Proteins co-purifying with APETALA1 from Arabidopsis thaliana apex nuclei

APETALA1 (AP1) is a MADS-box transcription factor that specifies floral meristem identity and later sepal and petal development. It acts in multimeric complexes with other MADS-box proteins. A fluorescent-protein-tagged AP1 was captured with GFP-binding beads from isolated nuclei of Arabidopsis apices. The comparison is with pull-downs from plants expressing free YFP from the 35S promoter.

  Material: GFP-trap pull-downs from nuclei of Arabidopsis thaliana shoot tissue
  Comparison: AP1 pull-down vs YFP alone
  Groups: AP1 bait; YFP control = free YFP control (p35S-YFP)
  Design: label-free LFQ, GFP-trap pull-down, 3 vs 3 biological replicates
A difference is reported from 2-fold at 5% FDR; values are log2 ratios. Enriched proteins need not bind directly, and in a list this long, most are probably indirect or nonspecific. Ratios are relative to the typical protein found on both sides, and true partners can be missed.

Of 1580 proteins compared, 177 were enriched.

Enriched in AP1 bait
  Floral homeotic protein APETALA 1 (AP1): +8.8, 3/3 agree, q=0.0001
  Developmental protein SEPALLATA 3 (SEP3): +7.4, 3/3 agree, q=0.01
  Protein OBERON 4 (OBE4): +6.1, 3/3 agree, q=0.009
  Developmental protein SEPALLATA 1 (SEP1): +5.7, 3/3 agree, q=0.007
  Developmental protein SEPALLATA 2 (SEP2): +5.7, 3/3 agree, q=0.008
  Enhancer of polycomb-like transcription factor protein (AT4G32620): +5.3, 3/3 agree, q=0.007
  E3 ubiquitin-protein ligase JMJ24 (JMJ24): +5.2, 3/3 agree, q=0.0009
  Protein CHROMATIN REMODELING 20 (ATRX): +5.1, 3/3 agree, q=0.002
  Chromatin-remodeling ATPase INO80 (INO80): +5.1, 3/3 agree, q=0.009
  Protein CHROMATIN REMODELING 4 (CHR4): +4.4, 3/3 agree, q=0.003
  Protein OBERON 1 (OBE1): +4.3, 3/3 agree, q=0.01
  phosphotransferases, alcohol group as acceptor (AT4G36080): +4.2, 3/3 agree, q=0.01
  Protein FORGETTER 1 (FGT1): +4.0, 3/3 agree, q=0.007
  Protein FAR-RED ELONGATED HYPOCOTYL 3 (FHY3): +4.0, 3/3 agree, q=0.02
  Acyl-CoA N-acyltransferase with RING/FYVE/PHD-type zinc finger protein (AT1G05380): +3.8, 3/3 agree, q=0.04
  Ubiquitin carboxyl-terminal hydrolase (UCH1): +3.7, 3/3 agree, q=0.04
  Floral homeotic protein APETALA 3 (AP3): +3.7, 3/3 agree, q=0.01
  Transcription factor BIM1 (BIM1): +3.6, 3/3 agree, q=0.01
  Transcription factor TCP3 (TCP3): +3.4, 3/3 agree, q=0.002
  DNA glycosylase/AP lyase ROS1 (ROS1): +3.4, 3/3 agree, q=0.02
  Protein PHOTOPERIODIC CONTROL OF HYPOCOTYL 1 (PCH1): +3.3, 3/3 agree, q=0.02
  DDT domain-containing protein PTM (PTM): +3.2, 3/3 agree, q=0.04
  Histone acetyltransferase HAC5 (HAC5): +3.2, 3/3 agree, q=0.01
  Homeobox protein knotted-1-like 4 (KNAT4): +3.1, 3/3 agree, q=0.01
  Chromatin structure-remodeling complex protein BSH (BSH): +3.1, 3/3 agree, q=0.01
  Uncharacterized protein At4g26450 (At4g26450): +3.0, 3/3 agree, q=0.02
  Probable ATP-dependent DNA helicase CHR12 (CHR12): +3.0, 3/3 agree, q=0.01
  Acyl-CoA N-acyltransferase with RING/FYVE/PHD-type zinc finger protein (AT4G14920.1): +3.0, 3/3 agree, q=0.04
  PHD finger protein ALFIN-LIKE 4 (AL4): +3.0, 3/3 agree, q=0.01
  Phosphatidylinositol 3- and 4-kinase family protein with FAT domain (AT2G17930.1): +3.0, 3/3 agree, q=0.01
  CHD3-type chromatin-remodeling factor PICKLE (PKL): +2.9, 3/3 agree, q=0.01
  Duplicated homeodomain-like superfamily protein (At3g52250): +2.9, 3/3 agree, q=0.05
  Probable ATP-dependent DNA helicase CHR23 (CHR23): +2.8, 3/3 agree, q=0.02
  Protein kinase family protein (At3g03940): +2.8, 3/3 agree, q=0.01
  unknown protein (AT5G13950): +2.8, 3/3 agree, q=0.04
  Squamosa promoter-binding-like protein 8 (SPL8): +2.8, 3/3 agree, q=0.01
  Transcription initiation factor TFIID subunit 1 (TAF1): +2.7, 3/3 agree, q=0.03
  ISWI chromatin-remodeling complex ATPase CHR17 (CHR17): +2.7, 3/3 agree, q=0.02
  E3 SUMO-protein ligase SIZ1 (SIZ1): +2.7, 3/3 agree, q=0.02
  Ubiquitin carboxyl-terminal hydrolase 5 (UBP5): +2.7, 3/3 agree, q=0.02
  Protein FAR-RED IMPAIRED RESPONSE 1 (FAR1): +2.6, 3/3 agree, q=0.02
  DNA repair protein RAD50 (RAD50): +2.6, 3/3 agree, q=0.02
  Homeobox-DDT domain protein RLT1 (RLT1): +2.6, 3/3 agree, q=0.01
  Calmodulin-binding protein 60 C (CBP60C): +2.6, 3/3 agree, q=0.01
  SWI/SNF complex subunit SWI3B (SWI3B): +2.5, 3/3 agree, q=0.03
  Pre-mRNA-splicing factor ATP-dependent RNA helicase DEAH10 (RID1): +2.5, 3/3 agree, q=0.03
  Histone acetyltransferase HAC1 (HAC1): +2.4, 3/3 agree, q=0.02
  Protein indeterminate-domain 4, chloroplastic (IDD4): +2.4, 3/3 agree, q=0.04
  Zinc finger CCCH domain-containing protein 19 (NERD): +2.4, 3/3 agree, q=0.03
  SWI/SNF complex subunit SWI3A (SWI3A): +2.4, 3/3 agree, q=0.03
  Sister chromatid cohesion protein SCC2 (SCC2): +2.4, 3/3 agree, q=0.008
  Lysine-specific demethylase REF6 (REF6): +2.4, 3/3 agree, q=0.02
  DNA binding (At5g12400): +2.4, 3/3 agree, q=0.03
  B3 domain-containing transcription repressor VAL1 (VAL1): +2.4, 3/3 agree, q=0.04
  Calmodulin-binding protein 60 B (CBP60B): +2.3, 3/3 agree, q=0.02
  Protein FIP2 (FIP2): +2.3, 3/3 agree, q=0.02
  Phytochrome B (PHYB): +2.3, 3/3 agree, q=0.02
  ATP-dependent helicase BRM (BRM): +2.3, 3/3 agree, q=0.02
  Chromatin structure-remodeling complex protein SYD (SYD): +2.3, 3/3 agree, q=0.02
  unknown protein (At1g32730): +2.3, 3/3 agree, q=0.04
  Large ribosomal subunit protein uL23cz/uL23cy (rpl23-A): +2.3, 3/3 agree, q=0.02
  Phytochrome E (PHYE): +2.2, 3/3 agree, q=0.04
  PHD finger protein ALFIN-LIKE 7 (AL7): +2.2, 3/3 agree, q=0.03
  Sister chromatid cohesion protein PDS5 homolog A (PDS5A): +2.2, 3/3 agree, q=0.02
  Large ribosomal subunit protein uL13c (RPL13): +2.2, 3/3 agree, q=0.02
  Zinc finger CCCH domain-containing protein 12 (At1g32360): +2.2, 3/3 agree, q=0.03
  Protein trichome birefringence-like 39 (TBL39): +2.2, 3/3 agree, q=0.02
  Homeodomain-like superfamily protein (AT5G47660.1): +2.1, 3/3 agree, q=0.02
  unknown protein (AT3G58110.2): +2.1, 3/3 agree, q=0.04
  SWI/SNF complex subunit SWI3C (SWI3C): +2.1, 3/3 agree, q=0.02
  ISWI chromatin-remodeling complex ATPase CHR11 (CHR11): +2.0, 3/3 agree, q=0.02
  Homeobox-leucine zipper protein PROTODERMAL FACTOR 2 (PDF2): +2.0, 3/3 agree, q=0.04
  Cyclin-dependent kinase C-2 (CDKC-2): +2.0, 3/3 agree, q=0.02
  Paired amphipathic helix protein Sin3-like 2 (SNL2): +2.0, 3/3 agree, q=0.02
  Eukaryotic translation initiation factor 6-2 (EIF6-2): +1.9, 3/3 agree, q=0.02
  Cyclin/Brf1-like TBP-binding protein (At3g09360): +1.9, 3/3 agree, q=0.05
  Protein FAR1-RELATED SEQUENCE 7 (FRS7): +1.9, 3/3 agree, q=0.04
  Methyl-CpG-binding domain-containing protein 9 (MBD9): +1.8, 3/3 agree, q=0.02
  Nucleolar GTP-binding protein 1 (At1g50920): +1.8, 3/3 agree, q=0.03
  E3 ubiquitin-protein ligase HAKAI homolog (HAKAI): +1.8, 3/3 agree, q=0.04
  Putative transcription elongation factor SPT5 homolog 1 (At4g08350): +1.7, 3/3 agree, q=0.04
  Protein indeterminate-domain 5, chloroplastic (IDD5): +1.7, 3/3 agree, q=0.04
  Zinc finger BED domain-containing protein DAYSLEEPER (HAT): +1.6, 3/3 agree, q=0.03
  Replication factor C subunit 3 (RFC3): +1.6, 3/3 agree, q=0.04
  SWI/SNF complex component SNF12 homolog (At5g14170): +1.6, 3/3 agree, q=0.04
  Small ribosomal subunit protein uS4c (rps4): +1.6, 3/3 agree, q=0.03
  Large ribosomal subunit protein eL18x (RPL18C): +1.6, 3/3 agree, q=0.03
  Trihelix transcription factor ASIL2 (ASIL2): +1.5, 3/3 agree, q=0.05
  AT-rich interactive domain-containing protein 6 (ARID6): +1.5, 3/3 agree, q=0.03
  Ribosomal protein S8e family protein (At5g06360): +1.5, 3/3 agree, q=0.02
  DEAD-box ATP-dependent RNA helicase 7 (RH7): +1.5, 3/3 agree, q=0.03
  Protein SLOW WALKER 2 (SWA2): +1.5, 3/3 agree, q=0.03
  Probable pre-mRNA-splicing factor ATP-dependent RNA helicase DEAH2 (At3g62310): +1.4, 3/3 agree, q=0.04
  tubulin beta chain 3 (AT5G62700.1): +1.4, 3/3 agree, q=0.03
  Ran BP2/NZF zinc finger-like superfamily protein (At3g15680): +1.4, 3/3 agree, q=0.02
  ABC transporter F family member 1 (ABCF1): +1.4, 3/3 agree, q=0.03
  Lysine-specific demethylase JMJ27 (JMJ27): +1.3, 3/3 agree, q=0.03
  Aspartyl protease family protein 2 (APF2): +1.2, 3/3 agree, q=0.04
  Cyclin-dependent kinase A-1 (CDKA-1): +1.1, 3/3 agree, q=0.03
  AT-hook motif nuclear-localized protein 5 (AHL5): +1.1, 3/3 agree, q=0.05

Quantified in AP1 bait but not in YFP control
  Probable ubiquitin-like-specific protease 2B (ULP2B): 3/3 replicates
  Protein OBERON 3 (OBE3): 3/3 replicates
  DNAJ heat shock N-terminal domain-containing protein (At2g25560): 3/3 replicates
  Squamosa promoter-binding-like protein 11 (SPL11): 3/3 replicates
  Transcriptional corepressor LEUNIG_HOMOLOG (LUH): 3/3 replicates
  Transcription factor TCP13 (TCP13): 3/3 replicates
  RING/U-box superfamily protein (At3g19895): 3/3 replicates
  Helicase-like transcription factor CHR28 (CHR28): 3/3 replicates
  BEL1-like homeodomain protein 4 (BLH4): 3/3 replicates
  Agamous-like MADS-box protein AGL6 (AGL6): 3/3 replicates
  Histone-lysine N-methyltransferase ATX4 (ATX4): 3/3 replicates
  AAA-type ATPase family protein (At1g24290): 3/3 replicates
  Histone-lysine N-methyltransferase ATX2 (ATX2): 3/3 replicates
  MADS-box protein SOC1 (SOC1): 3/3 replicates
  Wings apart-like protein 1 (WAPL1): 3/3 replicates
  RING/U-box superfamily protein (At1g04790): 3/3 replicates
  Protein FRIGIDA-ESSENTIAL 1 (FES1): 3/3 replicates
  Acyl-CoA N-acyltransferase with RING/FYVE/PHD-type zinc finger domain (At2g36720): 3/3 replicates
  Histone deacetylase 6 (HDA6): 3/3 replicates
  Protein SWOLLEN 1 (SWO1): 3/3 replicates
  Transcription factor TCP24 (TCP24): 3/3 replicates
  Lysine-specific demethylase JMJ28 (JMJ28): 3/3 replicates
  Protein kinase family protein (AT2G25760): 3/3 replicates
  Transcription factor TCP10 (TCP10): 3/3 replicates
  sequence-specific DNA binding transcription factors (At3g58630): 3/3 replicates
  Armadillo repeat-containing protein LFR (LFR): 3/3 replicates
  Protein SMAX1-LIKE 2 (SMXL2): 3/3 replicates
  BEL1-like homeodomain protein 10 (BLH10): 3/3 replicates
  Helicase-like transcription factor CHR27 (CHR27): 3/3 replicates
  Increased DNA methylation 1 (IDM1): 3/3 replicates
  Protein ENHANCER OF LHP1 1 (EOL1): 3/3 replicates
  Protein FLX-like 4 (FLXL4): 3/3 replicates
  Telomere repeat-binding factor 1 (TRB1): 3/3 replicates
  Ubiquitin carboxyl-terminal hydrolase 23 (UBP23): 3/3 replicates
  Protein HUA2-LIKE 2 (HULK2): 3/3 replicates
  Squamosa promoter-binding protein-like (SBP domain) transcription factor family protein (AT5G50570): 3/3 replicates
  Zinc finger CCCH domain-containing protein 44 (At3g51120): 3/3 replicates
  Protein PHYTOCHROME-DEPENDENT LATE-FLOWERING (PHL): 3/3 replicates
  Enhancer of polycomb-like transcription factor protein (At1g79020): 3/3 replicates
  Protein of unknown function (DUF1639) (AT4G20300): 3/3 replicates
  Auxin response factor 3 (ARF3/ARF8/ARF4/…): 3/3 replicates
  Photosystem I reaction center subunit XI, chloroplastic (PSAL): 3/3 replicates
  Trihelix transcription factor PTL (PTL): 3/3 replicates
  PHD finger family protein (At3g08020): 3/3 replicates
  AP2-like ethylene-responsive transcription factor ANT (ANT): 3/3 replicates
  Agamous-like MADS-box protein AGL5 (AGL5): 3/3 replicates
  Protein TIFY 8 (TIFY8): 3/3 replicates
  WD40/YVTN repeat-like-containing domain (At5g49430): 3/3 replicates
  Squamosa promoter-binding-like protein 15 (SPL15): 3/3 replicates
  Protein NLP5 (NLP5): 3/3 replicates
  DNA repair endonuclease UVH1 (UVH1): 3/3 replicates
  INVOLVED IN: chromosome segregation, cell division (AT5G10710): 3/3 replicates
  Serine/threonine-protein kinase 52 (CBC2/CBC1/CRK16/…): 3/3 replicates
  Septin and tuftelin-interacting protein 1 homolog 1 (STIPL1): 3/3 replicates
  Protein METABOLIC NETWORK MODULATOR 1 (MNM1): 3/3 replicates
  Transcription initiation factor TFIID subunit 7 (TAF7): 3/3 replicates
  DEAD-box ATP-dependent RNA helicase 16 (RH16): 3/3 replicates
  Homeobox-leucine zipper protein MERISTEM L1 (ATML1): 3/3 replicates
  Homeobox protein BEL1 homolog (BEL1): 3/3 replicates
  P-loop containing nucleoside triphosphate hydrolases superfamily protein (At1g77620): 3/3 replicates
  Nodulin homeobox (NDX): 3/3 replicates
  SWIM zinc finger family protein (At1g60560): 3/3 replicates
  Wings apart-like protein 2 (WAPL2): 3/3 replicates
  Serine/threonine-protein kinase ATM (ATM): 3/3 replicates
  unknown protein (AT5G55210.1): 3/3 replicates
  BEL1-like homeodomain protein 2 (BLH2): 3/3 replicates
  hAT transposon superfamily (AT3G22220): 3/3 replicates
  B-block binding subunit of TFIIIC (AT1G17450): 3/3 replicates
  DNA topoisomerase 6 subunit B (TOP6B): 3/3 replicates
  Auxin response factor 16 (ARF16): 3/3 replicates
  Transcription factor TCP2 (TCP2): 3/3 replicates
  tetratricopeptide repeat (TPR)-containing protein (At5g63200): 3/3 replicates
  F-box/FBD/LRR-repeat protein At5g18770 (At5g18770): 3/3 replicates
  B3 domain-containing transcription factor NGA1 (NGA1): 3/3 replicates
  Protein NLP4 (NLP4): 3/3 replicates
  Floral homeotic protein APETALA 2 (AP2): 3/3 replicates
  Transcription factor MYB3 (MYB3/MYB4): 3/3 replicates

The MADS-box partners SEPALLATA 1, 2 and 3, APETALA 3 and AGL6 are strongly enriched, consistent with the known floral quartet complexes. CHR4 and several chromatin factors are enriched, among them the OBERON proteins, FORGETTER 1, JMJ24 and CHR20. Transcription factors such as SPL11, TCP3, TCP13 and BLH4 are also recovered.